Enterococcus faecalis rplV (Large ribosomal subunit protein uL22) [Q839F9]

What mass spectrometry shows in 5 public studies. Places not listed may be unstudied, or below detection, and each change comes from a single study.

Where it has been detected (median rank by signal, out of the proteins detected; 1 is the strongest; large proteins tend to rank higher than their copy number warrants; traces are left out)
biofilm (Proteus mirabilis with Enterococcus faecalis)	rank 40 of 5000 (1 study)
biofilm (Proteus mirabilis with Escherichia coli with Enterococcus faecalis)	rank 43 of 5700 (1 study)
cultured cells	rank 100 of 1700 (3 studies, 86 to 250)

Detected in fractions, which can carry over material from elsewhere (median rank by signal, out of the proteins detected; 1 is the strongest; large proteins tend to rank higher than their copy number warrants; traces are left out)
cultured cells, soluble fraction	rank 56 of 1500 (1 study)